Title: murA (UDP-N-acetylglucosamine 1-carboxyvinyltransferase) in Bacteroides thetaiotaomicron [Q8A681]

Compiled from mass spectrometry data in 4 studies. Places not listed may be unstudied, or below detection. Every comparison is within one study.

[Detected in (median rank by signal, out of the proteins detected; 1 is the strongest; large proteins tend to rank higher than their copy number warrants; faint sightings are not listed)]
cultured cells (Bacteroides thetaiotaomicron with Agathobacter rectalis): #1100 of 2000 (1 study)
cultured cells: #1200 of 2000 (3 studies, 820 to 1300)

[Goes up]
egg-white protein vs glucose as sole carbon source, in Bacteroides thetaiotaomicron VPI-5482 cultures in minimal medium: 2.6x (n=3)
soy protein vs glucose as sole carbon source, in Bacteroides thetaiotaomicron VPI-5482 cultures in minimal medium: 2.8x (n=3)